# Dual specificity protein phosphatase YVH1 (YVH1) in Plasmodium falciparum [O77334]

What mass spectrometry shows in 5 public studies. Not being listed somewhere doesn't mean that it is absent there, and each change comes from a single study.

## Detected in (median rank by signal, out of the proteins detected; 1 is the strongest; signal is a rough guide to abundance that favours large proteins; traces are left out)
ookinetes  no. 780 of 1400 (1 study)
stage V gametocytes  no. 1100 of 2300 (1 study)
asexual blood stage (Plasmodium falciparum with Homo sapiens)  no. 2600 of 5900 (1 study)
cultured cells  no. 2100 of 3800 (2 studies, 1800 to 2400)
gametocytes  no. 2600 of 4300 (1 study)